GAL1, Galactokinase, Candida albicans

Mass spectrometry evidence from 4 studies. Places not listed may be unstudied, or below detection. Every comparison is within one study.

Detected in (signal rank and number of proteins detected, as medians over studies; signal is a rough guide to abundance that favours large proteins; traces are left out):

  bone marrow-derived macrophages (Mus musculus with Candida albicans): rank 2300 of 9300 (1 study)
  cultured cells: rank 1600 of 3600 (3 studies, 900 to 1800)

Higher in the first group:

  YNB-NAG vs YNB minimal medium [Candida albicans SC5314 cells]: 5.1x (n=4)

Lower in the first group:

  60 min copper stress vs before copper, wild type [Candida albicans cells]: 1.5x (n=2)